Outer membrane protein A (ompA) in Escherichia coli [P0A910]

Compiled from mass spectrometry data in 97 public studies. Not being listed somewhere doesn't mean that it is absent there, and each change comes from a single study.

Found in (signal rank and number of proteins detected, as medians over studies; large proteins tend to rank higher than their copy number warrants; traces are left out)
biofilm | no. 1 of 2100 (2 studies)
cultured cells (Escherichia coli with Piromyces finnis) | no. 3 of 1600 (1 study)
cultured cells (Escherichia coli with Escherichia phage hildybeyeler) | no. 4 of 2400 (1 study)
adhered cells | no. 3 of 1000 (1 study)
cultured cells | no. 6 of 1600 (72 studies, middle half 3 to 14)
cultured cells (Escherichia coli with Escherichia virus T7) | no. 11 of 2700 (1 study)
cultured cells (Escherichia coli with Eggerthella lenta) | no. 12 of 1300 (1 study)
SNU-C5 cells (Homo sapiens with Escherichia coli) | no. 1700 of 9100 (1 study)

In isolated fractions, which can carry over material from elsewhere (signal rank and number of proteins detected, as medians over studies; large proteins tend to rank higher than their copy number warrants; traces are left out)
cultured cells, membrane vesicles, gradient fraction 7 | no. 1 of 2000 (1 study)
cultured cells, membrane vesicles, gradient fraction 6 | no. 1 of 2000 (1 study)
cultured cells, membranes | no. 1 of 1600 (2 studies)
cultured cells, inclusion bodies | no. 1 of 1100 (1 study)
cultured cells, Tris/SDS-soluble fraction | no. 1 of 650 (1 study)
cultured cells, membrane vesicles, gradient fraction 8 | no. 2 of 2000 (1 study)
cultured cells, membrane vesicles, gradient fraction 11 | no. 2 of 1900 (1 study)
cultured cells, membrane vesicles | no. 2 of 1500 (1 study)
cultured cells, extracellular vesicles | no. 2 of 660 (2 studies, 1 to 2)
cultured cells, membrane vesicles, gradient fraction 10 | no. 2 of 1100 (1 study)
cultured cells, cell surface | no. 2 of 700 (1 study)
cultured cells, membrane vesicles, gradient fraction 5 | no. 4 of 2000 (1 study)
cultured cells, outer membrane | no. 2 of 400 (1 study)
colony biofilm, outer membrane and extracellular matrix | no. 3 of 610 (1 study)
cultured cells, outer membrane vesicles | no. 2 of 210 (1 study)
cultured cells, protein aggregates | no. 8 of 2400 (1 study)
cultured cells, insoluble fraction | no. 10 of 1500 (4 studies, 2 to 160)
cultured cells, membrane vesicles, gradient fraction 4 | no. 18 of 2000 (1 study)
cultured cells, OOPS interphase | no. 17 of 1100 (1 study)
culture medium (Escherichia phage lambda with Escherichia coli) | no. 47 of 1500 (1 study)
cultured cells, ribosomes | no. 70 of 460 (2 studies, 64 to 77)
cultured cells, biomineralized gold nanoparticles | no. 50 of 230 (1 study)
cultured cells, soluble fraction | no. 190 of 2100 (1 study)
cultured cells, soluble high molecular weight fraction | no. 200 of 1800 (1 study)
cultured cells, 50S ribosomal particles | no. 160 of 860 (1 study)
cultured cells, 20S particles | no. 280 of 1100 (1 study)
cultured cells, 30S ribosomal particles | no. 260 of 1000 (1 study)
cultured cells, 40S particles | no. 300 of 1000 (1 study)

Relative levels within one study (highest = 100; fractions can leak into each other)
fractions of cultured cells: membrane vesicles 100, membrane vesicles, gradient fraction 10 98, membrane vesicles, gradient fraction 8 96, membrane vesicles, gradient fraction 11 71, down to membrane vesicles, gradient fraction 2 9
fractions of cultured cells: Tris/SDS-soluble fraction 100, Tris/Triton X-100-soluble fraction 1, Tris-soluble fraction 1

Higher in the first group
valine added vs no addition, editing-deficient IleRS, in Escherichia coli K-12 cells: 1.5x (n=4)
periplasmic hGH production (Hbp signal peptide) vs empty vector, in Escherichia coli W3110 Δrha cells carrying a rhamnose-inducible expression vector, grown in LB: 1.7x (n=3)
90 min outgrowth vs stationary phase (0 min), in Escherichia coli K-12 cells growing in LB: 2x (n=2)
RNase digestion vs no RNase, in OOPS interphase (protein-RNA adducts) from UV-cross-linked Escherichia coli cells: 2.2x (n=4)
EPEC-0 infection (2 h) vs uninfected, in human SNU-C5 colorectal cancer cells: 5.7x (n=2)
EPEC-1 infection (2 h) vs uninfected, in human SNU-C5 colorectal cancer cells: 25x (n=2)
EPEC-2 infection (2 h) vs uninfected, in human SNU-C5 colorectal cancer cells: 19x (n=2)
EPEC-1 TirAA infection (2 h) vs uninfected, in human SNU-C5 colorectal cancer cells: 28x (n=2)

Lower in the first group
nanopillar surface NW-850-5 vs smooth titanium control surface, in Escherichia coli K12 cells recovered from titanium discs after 24 h: 1.5x (n=3)
fur ryhB double deletion vs wild type, anaerobic growth, in uropathogenic Escherichia coli CFT073 cells grown in MOPS glucose minimal medium: 1.8x (n=3)
early stationary phase vs exponential phase, in OOPS interphase (protein-RNA adducts) from UV-cross-linked Escherichia coli K-12 DH5α cells grown in M9LB medium: 1.5x (n=3)
lon E240K suppressor vs rnpA49 parent, both at 40 C, in Escherichia coli K-12 MG1655 cultures: 1.8x (n=2)
5x rnpA49 amplification vs rnpA49 parent, both at 30 C, in Escherichia coli K-12 MG1655 cultures: 1.4x (n=2)
5x rnpA49 amplification vs rnpA49 parent, both at 40 C, in Escherichia coli K-12 MG1655 cultures: 2.6x (n=2)
glucose plus casamino acids vs glucose only, strain LY177, in Escherichia coli cells grown in M9 minimal medium: 1.6x (n=3)
Resc4 expression vs natural metC expression, in soluble fraction of E. coli delta metC cells grown in minimal medium to stationary phase: 1.7x (n=3)

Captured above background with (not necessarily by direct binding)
SecY-SPA pull-down vs control pull-down, in anti-FLAG pull-downs of peptidisc-reconstituted membrane proteome from Escherichia coli K-12 cells: 8x (n=3)
DXPS-ABP 1 adduct pull-down vs biotin control, in pull-downs from Escherichia coli MG1655 lysate with immobilized DXPS-ABP 1 adducts: 2x (n=3, technical repeats)
HRP-coated E. coli phagosome labeling vs unlabeled E. coli control, in phagosome lumen proximity-labeling pull-downs from immortalized mouse bone marrow-derived macrophages: 2.3x (n=3)

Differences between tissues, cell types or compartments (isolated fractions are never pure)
Tris/Triton X-100-soluble fraction vs Tris-soluble fraction, in Escherichia coli K-12 MG1655 cells grown in LB to early stationary phase: 3x higher (n=3)
Tris/SDS-soluble fraction vs Tris-soluble fraction, in Escherichia coli K-12 MG1655 cells grown in LB to early stationary phase: 400x higher (n=3)
outer membrane vesicles vs parent whole bacteria, in Escherichia coli cultured cells: 140x higher (n=3)